## tag-229, Hemimethylated DNA-binding domain-containing protein in Caenorhabditis elegans

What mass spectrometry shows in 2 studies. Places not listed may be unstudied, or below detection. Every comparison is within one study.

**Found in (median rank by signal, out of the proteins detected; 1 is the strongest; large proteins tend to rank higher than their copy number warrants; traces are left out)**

young adult | no. 2500 of 5400 (1 study)

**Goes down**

whole L1 larvae of Caenorhabditis elegans (wild type N2) | UV-B (60 mJ/cm2, 6 h) vs mock treatment | 1.5× (n=5)
whole L1 larvae of Caenorhabditis elegans lin-52(n771) mutants | UV-B (60 mJ/cm2, 6 h) vs mock treatment | 1.6× (n=5)